Ctps1 (CTP synthase 1) in Mus musculus (entries 1 to 217 of 434)

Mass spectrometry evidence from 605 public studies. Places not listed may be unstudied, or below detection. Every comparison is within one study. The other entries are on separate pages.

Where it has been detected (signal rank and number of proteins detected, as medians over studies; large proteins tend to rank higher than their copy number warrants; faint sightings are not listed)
spermatocytes — rank 140 of 7000 (1 study)
spermatogonia — rank 270 of 5900 (2 studies, 230 to 300)
lung adenocarcinoma cells — rank 290 of 5500 (1 study)
LM3 cells — rank 320 of 5800 (1 study)
ML-1 cells — rank 380 of 7000 (1 study)
mammary tumor cells — rank 240 of 2700 (1 study)
late 2-cell embryo — rank 340 of 5200 (2 studies, 290 to 380)
somites — rank 420 of 7500 (1 study)
anterior presomitic mesoderm — rank 450 of 7500 (1 study)
iKras PDAC cells — rank 380 of 5100 (1 study)
CLU177 cells — rank 340 of 4100 (1 study)
reticulocytes — rank 240 of 2000 (1 study)
head — rank 410 of 5800 (1 study)
MII oocytes — rank 400 of 5200 (3 studies, 390 to 550)
KPK cells — rank 350 of 3700 (1 study)
late 1-cell embryo — rank 430 of 5200 (2 studies, 380 to 480)
spinal cord neural stem cells — rank 440 of 5400 (1 study)
neocortex — rank 440 of 5100 (1 study)
posterior presomitic mesoderm — rank 530 of 7400 (1 study)
8-cell embryo — rank 270 of 1900 (4 studies, 170 to 420)
cortical astrocytes — rank 510 of 6500 (1 study)
germinal vesicle oocytes — rank 390 of 3800 (2 studies, 330 to 440)
muscle stem cells — rank 530 of 6900 (1 study)
4-cell embryo — rank 270 of 1700 (4 studies, 160 to 360)
pericytes — rank 460 of 5000 (1 study)
oocytes and preimplantation embryos — rank 340 of 2600 (1 study)
MPC3 cells — rank 340 of 2500 (1 study)
gastruloids — rank 480 of 5000 (1 study)
podocytes — rank 590 of 7400 (1 study)
2-cell embryo — rank 290 of 1800 (2 studies, 280 to 300)
blood myeloid cells — rank 540 of 6000 (1 study)
small cell lung cancer cells — rank 530 of 5700 (1 study)
Ba/F3 cells — rank 490 of 4900 (3 studies, 470 to 540)
bEnd.3 cells — rank 520 of 5300 (2 studies, 390 to 640)
embryo — rank 530 of 5400 (2 studies, 490 to 560)
retinal progenitor cells — rank 500 of 4700 (1 study)
cardiac outflow tract — rank 580 of 6200 (1 study)
NIH-3T3 cells — rank 490 of 4300 (9 studies, middle half 410 to 590)
tenocytes — rank 600 of 6200 (1 study)
MIN6 cells — rank 580 of 5600 (2 studies, 220 to 940)
fibroblasts — rank 630 of 6400 (2 studies, 570 to 690)
1-cell embryo — rank 360 of 2000 (2 studies, 340 to 380)
primary neurons — rank 770 of 9200 (1 study)
type II pneumocytes — rank 330 of 1600 (1 study)
GT1-7 cells — rank 500 of 3700 (1 study)
Y1 cells — rank 500 of 3400 (1 study)
embryonic fibroblasts — rank 590 of 4800 (26 studies, middle half 420 to 710)
Th2 cells — rank 730 of 7200 (2 studies, 420 to 1000)
kidney medullary cells — rank 560 of 4200 (1 study)
round spermatids — rank 690 of 6100 (2 studies, 630 to 740)
B16-F10 cells — rank 760 of 7400 (1 study)
TtT/GF cells — rank 390 of 2000 (1 study)
blood progenitor cells — rank 810 of 8300 (1 study)
MH22a cells — rank 710 of 6300 (1 study)
pulmonary artery smooth muscle cells — rank 420 of 2200 (1 study)
muscle satellite cells — rank 470 of 2700 (1 study)
morula — rank 450 of 2400 (4 studies, 220 to 910)
metaphase II oocytes — rank 370 of 1600 (1 study)
mini-oocytes — rank 720 of 6000 (1 study)
granulosa cells — rank 530 of 3200 (1 study)
lens fiber cells — rank 450 of 2300 (1 study)
Hepa 1-6 cells — rank 840 of 7800 (1 study)
MEF cells — rank 680 of 5100 (1 study)
CT26 cells — rank 440 of 2100 (1 study)
calvarial osteoblasts — rank 690 of 4800 (1 study)
reprogrammed hepatocytes — rank 630 of 3800 (1 study)
neural stem cells — rank 640 of 4000 (3 studies, 580 to 1500)
RAW264.7 cells — rank 730 of 5100 (4 studies, 450 to 940)
Pfa1 cells — rank 660 of 4100 (1 study)
hepatoma cells — rank 960 of 8600 (1 study)
IMG microglial cells — rank 920 of 7700 (2 studies, 840 to 1000)
skin fibroblasts — rank 770 of 5400 (1 study)
NCU10K cells — rank 640 of 3600 (1 study)
LLC cells — rank 790 of 5500 (1 study)
pluripotent stem cells — rank 900 of 7000 (1 study)
embryonic stem cells — rank 760 of 4900 (26 studies, middle half 620 to 970)
C2C12 cells — rank 840 of 6100 (2 studies, 620 to 1100)
cortico-hippocampal neurons — rank 660 of 3800 (1 study)
full-grown oocytes — rank 610 of 3200 (2 studies, 550 to 670)
oocytes — rank 490 of 2000 (8 studies, middle half 350 to 650)
neuroblastoma tumor — rank 1000 of 8200 (2 studies, 790 to 1200)
cardiac endothelial cells — rank 520 of 2100 (1 study)
neural progenitor cells — rank 540 of 2400 (3 studies, 510 to 780)
cytotoxic T cells — rank 900 of 6600 (5 studies, 820 to 1100)
lung tumor — rank 800 of 5000 (2 studies, 340 to 1300)
activated splenocytes — rank 810 of 5000 (1 study)
primary myoblasts — rank 820 of 5000 (2 studies, 500 to 1100)
bone marrow inflammatory monocytes — rank 940 of 6700 (1 study)
N9 microglia — rank 920 of 6300 (1 study)
AML12 cells — rank 740 of 4100 (3 studies, 670 to 800)
Th17 cells — rank 780 of 4600 (2 studies, 740 to 830)
E0771 cells — rank 920 of 6000 (1 study)
immortalized macrophages — rank 710 of 3400 (2 studies, 410 to 1000)
EpH4 cells — rank 520 of 1800 (1 study)
C2C12 myoblasts — rank 510 of 1700 (1 study)
testis — rank 940 of 5500 (8 studies, middle half 780 to 1000)
B cells — rank 980 of 6000 (3 studies, 890 to 2700)
pancreatic epithelial cells — rank 930 of 5400 (1 study)
Pfa1 embryonic fibroblasts — rank 560 of 1900 (1 study)
ovary — rank 1100 of 6900 (2 studies, 930 to 1200)
CD8+ T cells — rank 1100 of 6500 (15 studies, middle half 800 to 1400)
BMA3.1A7 cells — rank 970 of 5500 (1 study)
lymph node fibroblastic reticular cells — rank 690 of 2800 (1 study)
embryo head — rank 1100 of 7400 (1 study)
NSC-34 cells — rank 1000 of 6300 (1 study)
lung tumor-derived cells — rank 560 of 1800 (1 study)
lymph node T cells — rank 1100 of 7000 (1 study)
alveolar type 2 cells — rank 830 of 3700 (1 study)
RAW264.7 cells (Mus musculus with Streptococcus suis) — rank 730 of 2800 (1 study)
KP-1 cells — rank 840 of 3600 (1 study)
T-cell blasts — rank 910 of 4100 (1 study)
CD4+ T cells — rank 1200 of 7100 (7 studies, 1000 to 2500)
thymus — rank 1300 of 7800 (3 studies, 630 to 2100)
pancreatic cancer organoids — rank 1000 of 5100 (1 study)
rectus femoris muscle — rank 760 of 2700 (1 study)
mIMCD-3 cells — rank 1000 of 5100 (2 studies, 780 to 1300)
B16 cells — rank 1100 of 5600 (1 study)
BV-2 cells — rank 1200 of 6000 (5 studies, 590 to 1400)
tail tendon — rank 740 of 2300 (1 study)
lens — rank 860 of 3100 (2 studies, 840 to 890)
cortical cultures — rank 1000 of 4200 (1 study)
cortical neurons (Mus musculus with West Nile virus) — rank 1100 of 4800 (1 study)
hepatocellular carcinoma tumor — rank 530 of 1100 (1 study)
bone marrow pro/pre-B cells — rank 1000 of 4200 (1 study)
AML cells — rank 1200 of 5600 (1 study)
blastocyst — rank 1100 of 4300 (4 studies, 690 to 1400)
cortical projection neurons — rank 620 of 1400 (1 study)
cortical thymic epithelial cells — rank 890 of 2900 (1 study)
immortalized bone marrow-derived macrophages — rank 1100 of 4400 (5 studies, 630 to 2100)
bone marrow — rank 1300 of 6200 (3 studies, 1300 to 2100)
cortical cultures (Mus musculus with Human alphaherpesvirus 1) — rank 1100 of 4100 (1 study)
lung fibroblasts — rank 1400 of 7100 (1 study)
MutuDC cells — rank 1400 of 6400 (1 study)
hematopoietic progenitor cells — rank 1400 of 6600 (1 study)
embryonic cerebral cortex — rank 1400 of 6200 (2 studies, 1200 to 1500)
cancer-associated fibroblasts — rank 1300 of 5500 (1 study)
activated B cells — rank 1500 of 7800 (2 studies, 1200 to 1900)
lineage-negative bone marrow cells — rank 1100 of 4000 (1 study)
T cells — rank 1500 of 6800 (2 studies, 1300 to 1600)
pancreatic cancer cells — rank 1500 of 7100 (1 study)
CGR8 cells — rank 1400 of 6000 (1 study)
back skin — rank 1100 of 3600 (1 study)
heart left ventricle — rank 1200 of 4200 (5 studies, 950 to 1800)
cortical neurons — rank 1400 of 4900 (9 studies, middle half 1100 to 1500)
preCFU-E bone marrow progenitors — rank 1300 of 4400 (1 study)
jejunum — rank 1700 of 6700 (2 studies, 1500 to 1800)
leukemia stem cells — rank 1600 of 6100 (2 studies, 1400 to 1800)
synovial fluid — rank 900 of 2000 (1 study)
spleen T cells — rank 1200 of 3300 (1 study)
spinal cord stem cell cultures — rank 1400 of 4900 (1 study)
back skin dermis — rank 900 of 1900 (1 study)
Hoxb8 progenitor cells — rank 1400 of 4800 (1 study)
3T3-L1 adipocytes — rank 1100 of 3000 (1 study)
activated T cells — rank 1000 of 2300 (1 study)
activated CD4+ T cells — rank 1400 of 4600 (2 studies, 790 to 2100)
midbrain — rank 1500 of 5100 (1 study)
hippocampal neurons — rank 1900 of 7300 (2 studies, 1800 to 2000)
γδT17 cells — rank 1700 of 6100 (1 study)
pre-B cells — rank 1200 of 3000 (2 studies, 710 to 1700)
lung neutrophils — rank 1400 of 4000 (2 studies, 1300 to 1500)
right atrium — rank 1700 of 5500 (2 studies, 1500 to 2000)
diaphragm — rank 1800 of 6100 (1 study)
spleen — rank 2000 of 7000 (10 studies, middle half 1700 to 2300)
left atrium — rank 1700 of 5300 (2 studies, 1300 to 2100)
J774A.1 cells — rank 1800 of 5900 (1 study)
cultured microglia — rank 2000 of 7000 (1 study)
naive CD4+ T cells — rank 1300 of 3100 (1 study)
brainstem — rank 1700 of 5000 (2 studies, 1600 to 1800)
Paneth cells (Mus musculus with Salmonella enterica) — rank 1700 of 4600 (1 study)
lung — rank 2000 of 6300 (15 studies, middle half 1400 to 2400)
Hoxb8-FL cells — rank 1300 of 2600 (1 study)
intestinal organoids — rank 1700 of 4600 (3 studies, 1100 to 1900)
C2C12 myotubes — rank 1500 of 3700 (4 studies, 1300 to 2300)
stomach — rank 2200 of 7700 (3 studies, 2100 to 2500)
preMegE bone marrow progenitors — rank 1700 of 4200 (1 study)
colon (Mus musculus with Citrobacter rodentium) — rank 1800 of 4700 (1 study)
nucleus pulposus — rank 1700 of 4300 (1 study)
sperm — rank 1700 of 4200 (3 studies, 1200 to 1800)
large intestine — rank 2200 of 7300 (1 study)
natural killer cells — rank 1700 of 4600 (2 studies, 1400 to 2100)
Neuro-2a cells — rank 1900 of 5200 (2 studies, 1600 to 2100)
Paneth cells — rank 1800 of 4600 (1 study)
RIL-175 cells — rank 1100 of 1900 (1 study)
bone marrow-derived macrophages — rank 2100 of 6200 (7 studies, 820 to 3500)
sciatic nerve — rank 2100 of 6400 (5 studies, 1100 to 3700)
thoracic aorta — rank 2400 of 7900 (1 study)
bone marrow monocytes — rank 1700 of 4100 (1 study)
thalamus — rank 2500 of 8800 (1 study)
gonadal adipose tissue — rank 2200 of 6400 (1 study)
ventral tegmental area — rank 1500 of 3200 (1 study)
mixed forebrain culture — rank 1600 of 3300 (1 study)
preosteoclasts — rank 2000 of 5600 (1 study)
tibialis anterior muscle — rank 1500 of 3000 (1 study)
gastrocnemius muscle — rank 1700 of 3800 (4 studies, 1400 to 2400)
left ventricle — rank 2000 of 4900 (4 studies, 1600 to 2400)
heart infarct border zone — rank 1600 of 2900 (1 study)
bone marrow neutrophils — rank 1900 of 4100 (2 studies, 1600 to 2200)
forebrain excitatory neurons — rank 2000 of 4700 (1 study)
quadriceps muscle — rank 1900 of 4200 (2 studies, 1800 to 2000)
spleen B cells — rank 2300 of 5900 (2 studies, 1800 to 2700)
right ventricle — rank 2100 of 4900 (3 studies, 1800 to 2100)
pancreatic islets — rank 2500 of 7200 (4 studies, 2100 to 2800)
colon — rank 1900 of 3900 (9 studies, middle half 1600 to 2000)
intestinal epithelial cells — rank 2600 of 7300 (1 study)
fetal liver HSPCs — rank 1900 of 3800 (1 study)
corpus callosum — rank 2200 of 5100 (2 studies, 1900 to 2500)
cerebrospinal fluid — rank 1600 of 2800 (1 study)
Hoxb8-derived neutrophils — rank 1900 of 3900 (1 study)
kidney — rank 2400 of 5900 (17 studies, middle half 2200 to 2800)
naive CD8+ T cells — rank 2100 of 4700 (2 studies, 1100 to 3200)
hypothalamus — rank 2500 of 6700 (4 studies, 2000 to 3600)
skeletal muscle — rank 1900 of 3700 (10 studies, middle half 1700 to 2400)
hippocampus — rank 2200 of 4900 (27 studies, middle half 2000 to 3000)
pancreas — rank 2700 of 7400 (2 studies, 2500 to 2900)
nucleus accumbens — rank 2300 of 5400 (1 study)
distal colon — rank 2400 of 6000 (1 study)
brain — rank 2400 of 5800 (35 studies, middle half 1700 to 2900)